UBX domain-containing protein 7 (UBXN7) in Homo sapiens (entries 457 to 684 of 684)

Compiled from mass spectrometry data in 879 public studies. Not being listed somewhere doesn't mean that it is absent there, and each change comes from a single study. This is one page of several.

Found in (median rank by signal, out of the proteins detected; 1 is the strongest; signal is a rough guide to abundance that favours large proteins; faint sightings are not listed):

  skin tumor | #3400 of 6500 (1 study)
  T cells | #2700 of 4100 (4 studies, 2100 to 3600)
  enteroids | #3400 of 6300 (1 study)
  monocyte-derived mature dendritic cells | #2600 of 3800 (1 study)
  iPSC-derived microglia | #3400 of 6500 (1 study)
  monocytes | #2600 of 3900 (1 study)
  skin | #2700 of 4100 (2 studies, 2000 to 3500)
  parietal cortex | #2600 of 3700 (1 study)
  BT40 cells | #2900 of 4600 (1 study)
  CD4+ T cells | #3700 of 7700 (2 studies, 2300 to 5200)
  nasal mucosa | #2700 of 4000 (1 study)
  monocyte-derived macrophages | #3200 of 5800 (4 studies, 2300 to 3900)
  urothelial cells | #3700 of 7500 (1 study)
  lung tumor | #3500 of 6800 (2 studies, 3400 to 3700)
  HFFF-TERT fibroblasts (Homo sapiens with Human betaherpesvirus 5) | #3600 of 7000 (2 studies, 3200 to 4000)
  bone marrow mesenchymal stromal cells | #3300 of 5800 (1 study)
  transplanted colon organoids | #3600 of 6700 (1 study)
  urothelial cells (Homo sapiens with BK polyomavirus) | #3800 of 7500 (1 study)
  HPNE cells | #3100 of 4900 (1 study)
  CD8+ CAR-T cells | #3500 of 6400 (1 study)
  jejunal enteroids | #3600 of 6700 (1 study)
  iPSC-derived astrocytes | #3700 of 6900 (2 studies, 2900 to 4400)
  soleus muscle | #3300 of 5800 (1 study)
  THP-1 cells (Homo sapiens with Semliki Forest virus) | #3100 of 4900 (1 study)
  A549 cells (Homo sapiens with Influenza A virus) | #4200 of 8800 (2 studies, 3900 to 4500)
  brain microvascular endothelial cells | #3200 of 5300 (3 studies, 3100 to 3800)
  dermal lymphatic endothelial cells | #3000 of 4600 (1 study)
  Huh7 cells (Homo sapiens with Severe acute respiratory syndrome coronavirus 2) | #3400 of 5900 (2 studies, 2800 to 4000)
  kidney tubular epithelial cells | #4300 of 9200 (1 study)
  HSMM-C3 cells | #2900 of 4100 (1 study)
  astrocytes (Homo sapiens with Human immunodeficiency virus 1 with Severe acute respiratory syndrome coronavirus 2) | #3300 of 5600 (1 study)
  peripheral blood AML blasts | #3300 of 5500 (1 study)
  urinary bladder | #3000 of 4600 (1 study)
  blastocyst | #3400 of 5800 (1 study)
  endothelial cells | #3000 of 4300 (1 study)
  RPE1 cells | #3200 of 5100 (2 studies, 2600 to 3900)
  AGS cells | #3300 of 5300 (3 studies, 2500 to 3400)
  SK-MEL-2 cells | #3700 of 6600 (1 study)
  astrocytes (Homo sapiens with Severe acute respiratory syndrome coronavirus 2) | #3400 of 5600 (1 study)
  heart left ventricle | #3800 of 6800 (2 studies, 2200 to 5400)
  microglia | #3900 of 7200 (1 study)
  THP-1 macrophages (Homo sapiens with Vaccinia virus) | #3900 of 7200 (1 study)
  breast | #3700 of 6600 (2 studies, 3200 to 4300)
  A549-ACE2 cells (Homo sapiens with Severe acute respiratory syndrome coronavirus 2) | #3300 of 5200 (3 studies, 2200 to 3900)
  patient-derived tumoroids | #3800 of 6600 (1 study)
  MRC-5 cells (Homo sapiens with Simian adenovirus Y25 with Severe acute respiratory syndrome coronavirus 2) | #3600 of 5900 (1 study)
  kidney tubulointerstitium | #3900 of 6800 (1 study)
  mesangial cells | #3900 of 6800 (1 study)
  A549 cells (Homo sapiens with Human adenovirus C serotype 5) | #3600 of 5600 (1 study)
  dermal fibroblasts | #3600 of 5800 (6 studies, 2100 to 4400)
  D283 Med cells | #4700 of 9600 (1 study)
  gingival fibroblasts (Homo sapiens with Human alphaherpesvirus 1) | #3500 of 5200 (1 study)
  liver | #4200 of 7500 (2 studies, 3800 to 4500)
  LGG275 astrocytoma cells | #3500 of 5300 (1 study)
  head and neck squamous cell carcinoma tumor | #4700 of 9200 (1 study)
  liver sinusoidal endothelial cells | #4000 of 6800 (1 study)
  H4 cells | #3500 of 5100 (1 study)
  white matter | #4100 of 6900 (1 study)
  A549 cells (Homo sapiens with Simian adenovirus Y25 with Severe acute respiratory syndrome coronavirus 2) | #4000 of 6400 (1 study)
  prostate cancer organoids | #4200 of 7100 (1 study)
  intestinal epithelial cell monolayers | #3700 of 5500 (1 study)
  KM12L4a cells | #3800 of 5600 (1 study)
  fibroblasts (Homo sapiens with Human betaherpesvirus 5) | #4100 of 6900 (1 study)
  synovial membrane | #4200 of 7000 (1 study)
  renal proximal tubular epithelial cells (Homo sapiens with BK polyomavirus) | #4400 of 7500 (1 study)
  pleura | #3800 of 5500 (1 study)
  renal proximal tubular epithelial cells | #4500 of 7500 (1 study)
  retinal pigment epithelium | #4400 of 7100 (1 study)
  HUVEC-CS cells | #4000 of 5900 (1 study)
  fibroblasts (Homo sapiens with human cytomegalovirus) | #4300 of 6600 (1 study)
  trophectoderm-like cells | #4900 of 8600 (1 study)
  induced hepatocytes | #4100 of 5900 (1 study)
  MD55A3 cells | #4700 of 7700 (1 study)
  intestinal organoid monolayers (Homo sapiens with microbial community) | #4300 of 6300 (1 study)
  cardiac organoids | #4600 of 6600 (1 study)
  iPSC-derived macrophages | #4800 of 7200 (2 studies, 3500 to 6100)

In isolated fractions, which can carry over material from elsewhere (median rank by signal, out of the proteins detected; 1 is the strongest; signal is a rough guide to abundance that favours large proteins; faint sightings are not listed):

  SU-DHL-5 cells, chromatin | #780 of 3400 (1 study)
  K562 cells, NP-40-soluble fraction | #1500 of 5400 (1 study)
  fibroblasts, cytosol (Homo sapiens with Murine respirovirus) | #1700 of 5900 (1 study)
  fibroblasts, cytosol | #1800 of 6100 (1 study)

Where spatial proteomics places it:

  cytosol (UniProt gives nucleus) | U2OS cells, Flp-In 293 cells, SGBS adipocytes, SGBS preadipocytes, CFBE41o- cells, A549 cells
  nucleus | NCI-H1568 cells, NCI-H1975 cells, NCI-H2009 cells, NCI-H727 cells

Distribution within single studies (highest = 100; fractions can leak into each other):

  PC-3 cells 100, ABC-1 cells 16, RERF-LC-KJ cells 14
  HCC1937 cells 100, HCC70 cells 80, MCF7 cells 75, LCC2 cells 75, down to BT-549 cells 54
  T47D cells 100, SUM149PT cells 68, HCC38 cells 65, MDA-MB-157 cells 62, down to CAL-51 cells 49
  HCC1937 cells 100, MDA-MB-453 cells 75, HCC1599 cells 64, SUM185PE cells 57, down to BT-549 cells 44
  embryoid bodies 100, induced pluripotent stem cells 91, foreskin fibroblasts 49
  induced pluripotent stem cells 100, HT-29 cells 50, RKO cells 44
  T47D cells 100, HCC1937 cells 72, MCF7 cells 26, BT-20 cells 13, down to MDA-MB-415 cells 4
  OCI-AML2 cells 100, MM1 cells 98, HEL92.1.7 cells 84, SET-2 cells 82, down to U-937 cells 36
  RPMI-7951 cells 100, A375 cells 72, G-361 cells 53, SH-4 cells 47, down to SK-MEL-3 cells 24
  COR-L24 cells 100, KYSE-270 cells 96, SU.86.86 cells 67, TT cells 43
  white adipose tissue 100, stromal vascular fraction 31
  SNU-182 cells 100, PH5CH hepatocytes 98, HuH-6 cells 90, HuH-1 cells 65, down to PLC/PRF/5 cells 19
  A431 cells 100, K562 cells 90, NCI-H1975 cells 64, Jurkat cells 58, down to NCI-H2030 cells 37
  MIA PaCa-2 cells 100, Panc 10.05 cells 75, PANC-1 cells 75, SW1990 cells 73, down to HPAC cells 52
  PH5CH-LTm cells 100, PH5CM-LTb1 cells 95, SNU-182 cells 77, PH5CH cells 76, down to PLC/PRF/5 cells 15
  CaOV3 cells 100, A2780 cells 96, OVSAHO cells 95, NIH:OVCAR-3 cells 79, down to SK-OV-3 cells 44
  fractions of neural stem cells: cytosol 100, whole 88, nucleus 31
  fractions of HEK293T cells: whole 100, microsomes 55, REEP5-positive ER membrane vesicles 24

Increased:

  chromatin fraction of human BLaER1 cells | 24 h after induction vs uninduced, both DMSO vehicle | 1.5x (n=3)
  human C3A hepatocellular carcinoma cells | 3D culture vs 2D culture | 1.8x (n=3)
  human Calu-3 cells | SARS-CoV-2 infection (24 h) vs mock | 1.3x (n=3)
  human HCT116 colorectal cancer cells | miR-497-5p mimic vs negative control mimic | 1.5x (n=3)
  hepatic progenitor cells (day 9 of differentiation) derived from human embryonic stem cells | HNF4A DNA-binding domain deletion vs wild type, at day 9 | 1.7x (n=4)
  human induced pluripotent stem cells 201B7 vs human dermal fibroblasts HDF1388 in culture | iPSC 201B7 vs parental dermal fibroblasts | 2.8x (n=3)
  human K562 cells with SNORD91A gene inactivated | PMA vs untreated, in SNORD91A-inactivated cells | 1.6x (n=4)
  liver tissue from patients with hepatocellular carcinoma | hepatocellular carcinoma tumor vs adjacent non-tumor tissue | 2x (n=124)
  human LM3 hepatocellular carcinoma cells | MALAT1 knockdown vs negative control | 1.6x (n=3)
  early-stage non-small cell lung cancer tumours | squamous cell carcinoma vs adenocarcinoma | 1.4x (n=32)
  early-stage non-small cell lung cancer tumours | large cell neuroendocrine carcinoma vs adenocarcinoma | 1.6x (n=10)
  primary non-small cell lung tumours from patients | squamous cell carcinoma vs adenocarcinoma | 3.1x (n=24)
  human MCF7 breast cancer cells | tamoxifen-resistant (TAMR) vs parental, both serum-starved and unstimulated | 1.5x (n=3)
  formalin-fixed paraffin-embedded pancreas tissue from people | pancreatoblastoma vs normal | 3x (n=9)
  human PaTu-8902 pancreatic cancer cells | 5 uM brequinar (7 days) vs DMSO | 2.4x (n=3)
  in vitro differentiated human SGBS adipocytes | 10 µM TBBPA vs DMSO (8 days) | 2x (n=4)
  in vitro differentiated human SGBS adipocytes | 10 µM TCBPA vs DMSO (8 days) | 1.7x (n=4)
  culture supernatant of human THP-1 cells | TNF plus cycloheximide (24 h) vs before treatment | quantified only in 24 h (n=4)

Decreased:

  human A549 lung adenocarcinoma cells | dexamethasone (1 µM, 48 h) vs untreated | 1.9x (n=4)
  human ASC/TERT1 adipose-derived mesenchymal stem cells carrying an empty vector | osteogenic induction for 14 days vs growth medium (day 0), mock control cells | 1.5x (n=3)
  primary B cells isolated from human peripheral blood and cultured | EBV infection (2 days) vs uninfected | 1.4x (n=3)
  primary chronic lymphocytic leukemia B cells from peripheral blood of patients, cultured ex vivo | 96 h after BCR stimulation vs before stimulation | 1.5x (n=6)
  10-week cortical organoids differentiated from human induced pluripotent stem cells vs human induced pluripotent stem cells (UCLiOO017-A-1 line) | cortical organoids (IDMA medium) vs undifferentiated iPSCs | 1.9x (n=3)
  10-week cortical organoids differentiated from human induced pluripotent stem cells vs human induced pluripotent stem cells (UCLiOO017-A-1 line) | cortical organoids (BrainPhys medium) vs undifferentiated iPSCs | 4.5x (n=3)
  cultured human cells | STM METTL3 inhibitor vs DMSO | 1.3x (n=4)
  adipocytes differentiated in culture from stromal vascular fraction cells of human subcutaneous adipose tissue | rosiglitazone vs solvent control | 1.6x (n=7)
  human gingival fibroblasts cultured in vitro | HSV-1 infection 48 h vs 0 h | 1.7x (n=3)
  human gingival fibroblasts cultured in vitro | HSV-1 infection 72 h vs 0 h | 1.8x (n=3)
  human GSC456 glioblastoma stem cells | YRDC knockdown vs control knockdown, both in high threonine medium | 1.3x (n=4)
  human HCT116 colorectal cancer cells | CSC-enriched spheroids in serum-free 3D culture vs adherent parental cells in serum-containing medium | 1.8x (n=3)
  human induced pluripotent stem cells undergoing hepatogenic differentiation | day 12 of hepatogenic differentiation vs day 0 undifferentiated | 3.6x (n=4)
  human embryonic stem cell-derived skeletal muscle myotubes (GENEA016 line) differentiated in culture | follistatin vs untreated | 1.6x (n=3)
  human HMC3 microglial cells | narciclasine (24 h) vs DMSO | 2.2x (n=3)
  human HMC3 microglial cells | Torin2 (24 h) vs DMSO | 2.2x (n=3)
  human HT-1080 cells | PSTK knockout vs wild type | 1.6x (n=5)
  human HT-1080 cells | PSTK knockout vs wild type, both treated with BSO | 1.5x (n=5)
  human Huh7 hepatoma cells | MERS-CoV infection (24 h) vs mock | 1.5x (n=3)
  human hiPSC-derived Ngn2-induced neurons vs human hiPSCs | Ngn2-induced neurons (18 days) vs hiPSCs | 1.8x (n=2)
  day-12 induced neurons derived from human H9 embryonic stem cells | ATG12 knockout vs wild type | 1.7x (n=3)
  human iPSC-derived cells carrying doxycycline-inducible NGN2, cultured feeder-free | day 14 of neuronal induction vs undifferentiated iPSCs | 1.7x (n=3)
  human iPSC-derived cardiomyocytes | day 60 vs day 5 of maturation, wild type | 3.3x (n=3)
  human iPSC-derived cardiomyocytes | day 60 vs day 5 of maturation, cTnC D65A mutant | 2.4x (n=3)
  human KOLF2.1J iPSCs differentiated into neurons in culture | day 7 of neuronal differentiation vs undifferentiated iPSCs | 1.8x (n=5)
  human KOLF2.1J iPSCs differentiated into neurons in culture | day 14 of neuronal differentiation vs undifferentiated iPSCs | 1.5x (n=5)
  human KOLF2.1J iPSCs differentiated into neurons in culture | day 21 of neuronal differentiation vs undifferentiated iPSCs | 1.8x (n=5)
  human KOLF2.1J iPSCs differentiated into neurons in culture | day 28 of neuronal differentiation vs undifferentiated iPSCs | 2.4x (n=5)
  human NGN3-inducible iPSC-derived neurons (NGN3m line) differentiated in culture | day 5 vs day 0 of doxycycline-induced NGN3 differentiation | 3.2x (n=3)
  human NGN3-inducible iPSC-derived neurons (NGN3m line) differentiated in culture | day 5 vs day 3 of doxycycline-induced NGN3 differentiation | 2.6x (n=3)
  human Ff-I01 iPSCs differentiated into hepatocyte-like cells in 2D culture | day 4 of differentiation vs day 0 iPSCs | 1.3x (n=2)
  human Ff-I01 iPSCs differentiated into hepatocyte-like cells in 2D culture | day 7 of differentiation vs day 0 iPSCs | 1.6x (n=3)
  human Ff-I01 iPSCs differentiated into hepatocyte-like cells in 2D culture | day 9 of differentiation vs day 0 iPSCs | 1.5x (n=3)
  human Ff-I01 iPSCs differentiated into hepatocyte-like cells in 2D culture | day 11 of differentiation vs day 0 iPSCs | 2x (n=3); this study has 3 more such comparisons
  human jejunal enteroids derived from adult stem cells | apical-out suspension culture vs Matrigel culture, both in differentiation medium for 6 days | 1.6x (n=4)
  human LNCaP cells grown in charcoal-stripped serum medium | 10 nM R1881 vs ethanol vehicle | 1.6x (n=3)
  human MDA-MB-231 breast cancer cells | palbociclib (7 days) vs DMSO, in serum-containing medium | 1.6x (n=2)
  human MDA-MB-231 breast cancer cells | palbociclib (7 days) vs DMSO, serum-free medium for the last 24 h | 1.6x (n=3)
  serum-free culture medium of human MDA-MB-231 breast cancer cells | palbociclib (7 days) vs DMSO | 1.3x (n=3)
  primary human myotubes differentiated in culture from skeletal muscle myoblasts in serum-free medium | IGF1 supplementation vs none, day 3 of differentiation | 1.6x (n=4)
  primary human myotubes differentiated in culture from skeletal muscle myoblasts in serum-free medium | IGF1 supplementation vs none, day 5 of differentiation | 1.7x (n=4)
  primary human myotubes differentiated in culture from skeletal muscle myoblasts in serum-free medium | IGF1 supplementation vs none, day 7 of differentiation | 2x (n=4)
  primary human myotubes differentiated in culture from skeletal muscle myoblasts in serum-free medium | IGF1 supplementation vs none, day 9 of differentiation | 2x (n=4); this study has 2 more such comparisons
  pancreatic cells differentiated in vitro from human embryonic stem cell line HUES8 | day 59 duct-like organoids vs day 13 pancreatic progenitors | 1.5x (n=3)
  human ReNcell neural stem cells differentiated into neurons | day 8 vs day 0 of neuronal induction, 3D culture | 1.5x (n=2)
  human ReNcell neural stem cells differentiated into neurons | day 18 vs day 0 of neuronal induction, 3D culture | 2.6x (n=2)
  human SH-SY5Y neuroblastoma cells | FT671 vs DMSO, undifferentiated | 3.1x (n=3)
  human SH-SY5Y neuroblastoma cells | retinoic acid in 10% FBS for 6 days vs undifferentiated | 1.7x (n=3)
  human THP-1 cells | Semliki Forest virus infection vs mock | 2.2x (n=4)
  human UM-Chor1 chordoma cells expressing Cas9 | TBXT-inhibiting DARPin D4 vs control DARPin E3_5, both with non-targeting sgRNA | 1.7x (n=3)

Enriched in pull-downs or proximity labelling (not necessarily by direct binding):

  His-tag pull-downs from cultured human cells | His-VAPA pull-down vs His-GFP alone | quantified only in VAPA bait (n=4)
  GFP pull-downs from human cultured epithelial cells | TXNDC15-GFP pull-down vs control IP | 3.3x (n=2)
  streptavidin BioID pull-downs from human HEK293 T-REx Flp-In cells | METTL3-BirA* (C-terminal) pull-down vs BirA* alone | 3.2x (n=4)
  chromatin immunoprecipitates from doxycycline-induced human H9-TCF7L1 embryonic stem cells | anti-FLAG (FLAG-TCF7L1) pull-down vs IgG control | quantified only in FLAG-TCF7L1 (n=3)
  streptavidin pull-downs of biotinylated proteins from human HEK293 Flp-In T-REx cells expressing Myc-UltraID constructs | full-length RNPS1-UltraID vs NLS-UltraID control | quantified only in RNPS1 full-length (n=4)
  streptavidin pull-downs of APEX2-labelled proteins from doxycycline-induced human HEK293T cells expressing APEX2 fusion constructs | TTP zinc-finger mutant-APEX2 pull-down vs GFP-APEX2 control | 2.4x (n=3)
  anti-V5 pull-downs from human OVCAR5 ovarian cancer cells | V5-CT45 pull-down vs V5 alone | quantified only in OVCAR5 V5-CT45 (n=3)
  Ni-NTA pull-downs of RNF4-TULIP2 constructs from human U2OS cells | RNF4-TULIP2 pull-down vs RNF4-TULIP2-ΔGG pull-down | quantified only in RNF4-TULIP2 (n=2)
  anti-FLAG pull-downs from human U2OS cells overexpressing N-terminally FLAG-tagged constructs | FLAG-MRG15 wild type pull-down vs empty vector, no UV | quantified only in WT no UV (n=2)
  anti-FLAG pull-downs from human U2OS cells overexpressing N-terminally FLAG-tagged constructs | FLAG-MRG15 wild type pull-down vs empty vector, 1 h after UV | 19x (n=2)
  streptavidin pull-downs from human U2OS Flp-In T-REx cells expressing TurboID fusions, induced with tetracycline for 24 h | TurboID-Δ40p53α pull-down vs TurboID alone | quantified only in Δ40p53α (n=3)
  RIME chromatin pull-downs from human VCaP cells | SUMO2/3 pull-down vs IgG control pull-down, vehicle-treated | 16x (n=3)

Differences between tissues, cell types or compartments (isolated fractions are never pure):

  Homo sapiens CD4+ T cells | nucleus vs cytosol, resting cells | 2.2x lower (n=3)
  Homo sapiens CD4+ T cells | membrane/organelle fraction vs cytosol, resting cells | 1.7x lower (n=3)
  Homo sapiens | embryonic stem cells vs foreskin fibroblasts | 2.1x higher (n=3)
  Homo sapiens | fibroblasts vs iPSCs | 1.9x lower (n=3)
  Homo sapiens | foreskin fibroblasts vs H9 embryonic stem cells | 1.5x lower (n=3)
  Homo sapiens HEK293F cells | nuclear fraction vs cytoplasmic fraction | 1.5x higher (n=4)
  human HEK293T cells expressing cleavable epitope-tagged REEP5 | microsomes vs cell lysate | 1.9x lower (n=3)
  Homo sapiens | HepG2 cells vs PH5CH hepatocytes | 1.6x lower (n=3)
  Homo sapiens | HLE cells vs PH5CH hepatocytes | 2.1x lower (n=3)
  Homo sapiens | HT-29 cells vs iPSCs | 2x lower (n=3)
  Homo sapiens iPSC-derived cortical neurons | neurites vs somata, wild-type ZNF804A | 1.6x lower (n=5)
  Homo sapiens | KURAMOCHI vs OVSAHO cells | 1.7x lower (n=6)
  Homo sapiens | KURAMOCHI vs CAOV3 cells | 1.9x lower (n=6)
  sorted cells of the IDH1-mutant astrocytoma-derived line LGG275 after growth factor withdrawal | CD44-negative GLAST-negative oligodendrocyte-like cells vs CD44-positive GLAST-positive astrocyte-like cells | 1.7x higher (n=3)
  human neural stem cells | nucleus vs whole cell input | 2.5x lower (n=4)
  human neural stem cells | nucleus vs cytosol | 2.9x lower (n=4)
  Homo sapiens | PC3 vs 22RV1 cells, both vehicle controls in full medium | 2.3x lower (n=2)
  Homo sapiens | RKO cells vs iPSCs | 2.2x lower (n=3)

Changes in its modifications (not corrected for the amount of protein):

  K84 ubiquitination (GlyGly-Lys) (O94888): human A549-ACE2 cells | SARS-CoV-2 infection (24 h) vs mock | 2.8x lower (n=4)
  S270 phosphorylation (O94888): human HaCaT cells | 10% serum (10 min) vs untreated | 9.8x lower (n=4)
  S278 phosphorylation (O94888): human RPE-1 retinal pigment epithelial cells | DYRK1A(WT)-SFB overexpression vs parental | 1.5x lower (n=4)
  S280 phosphorylation (O94888): human cardiac myocytes (HCM) in culture | 10% serum (10 min) vs untreated | 6.9x higher (n=4)
  S280 phosphorylation (O94888): human DLD-1 cells | 10% serum (10 min) vs untreated | 2.2x higher (n=4)
  S280 phosphorylation (O94888): human HaCaT cells | 10% serum (10 min) vs untreated | 2.6x higher (n=4)
  S280 phosphorylation (O94888): human HCT116 cells | Salmonella infection (30 min) vs uninfected | 3.3x higher (n=3)
  S280 phosphorylation (O94888): human HCT116 cells | Salmonella infection (2 h) vs uninfected | 2x higher (n=3)
  S280 phosphorylation (O94888): human HCT116 cells | Salmonella infection for 2 h vs 30 min | 1.7x lower (n=3)
  S280 phosphorylation (O94888): human Jurkat T cells | activation for 6 h vs unstimulated | 2x lower (n=3)
  S280 phosphorylation (O94888): human Jurkat T cells | activation for 18 h vs unstimulated | 1.7x lower (n=3)
  S280 phosphorylation (O94888): human PANC-1 pancreatic carcinoma cells | vvDD-IL2 vaccinia virus infection vs mock | 1.4x higher (n=4)
  S280 phosphorylation (O94888): human retinal pigment epithelial cells | okadaic acid vs untreated | 1.6x higher (n=3)
  S280 phosphorylation (O94888): human RPE-1 retinal pigment epithelial cells | DYRK1A(WT)-SFB overexpression vs parental | 3.2x lower (n=4)
  S280 phosphorylation (O94888): human RPE-1 retinal pigment epithelial cells | kinase-dead DYRK1A(K188R)-SFB vs wild-type DYRK1A-SFB overexpression | 2.2x higher (n=4)
  S280 phosphorylation (O94888): human pluripotent stem cells differentiating into cerebral organoids | 8 days vs 0 min of differentiation | 1.5x higher (n=4)
  S280 phosphorylation (O94888): human SU-DHL-4 cells | additional 10% serum (10 min) vs untreated | 5x higher (n=4)
  S285 phosphorylation (O94888): human pluripotent stem cells differentiating into cerebral organoids | 4 days vs 0 min of differentiation | 1.4x higher (n=4)
  S285 phosphorylation (O94888): human pluripotent stem cells differentiating into cerebral organoids | 8 days vs 0 min of differentiation | 1.4x higher (n=4)
  S288 phosphorylation (O94888): human cardiac myocytes (HCM) in culture | 10% serum (10 min) vs untreated | 1.9x lower (n=4)
  S288 phosphorylation (O94888): human HCT116 cells | Salmonella infection (30 min) vs uninfected | 1.8x lower (n=3)
  S288 phosphorylation (O94888): human HCT116 cells | Salmonella infection for 2 h vs 30 min | 1.6x higher (n=3)
  S288 phosphorylation (O94888): human Jurkat T cells | activation for 6 h vs unstimulated | 1.9x lower (n=3)
  S288 phosphorylation (O94888): human MCF-7 breast cancer cells | FGF4 (1 h) vs untreated | 3.5x higher (n=3)
  S288 phosphorylation (O94888): human PANC-1 pancreatic carcinoma cells | vvDD-IL2 vaccinia virus infection vs mock | 1.6x higher (n=4)
  S288 phosphorylation (O94888): human retinal pigment epithelial cells | okadaic acid vs untreated | 1.8x higher (n=3)
  S288 phosphorylation (O94888): human RPE1 epithelial cells | DYRK1B-SFB overexpression (doxycycline, 36 h) vs DYRK1B control line | 2.5x higher (n=2)
  S288 phosphorylation (O94888): human RPE-1 retinal pigment epithelial cells | DYRK1A(WT)-SFB overexpression vs parental | 1.7x lower (n=4)
  S288 phosphorylation (O94888): human RPE-1 retinal pigment epithelial cells | kinase-dead DYRK1A(K188R)-SFB vs wild-type DYRK1A-SFB overexpression | 1.5x higher (n=4)
  S288 phosphorylation (O94888): differentiated human SGBS adipocytes at day 12 | 2 µM rosiglitazone vs solvent control | 1.9x higher (n=4)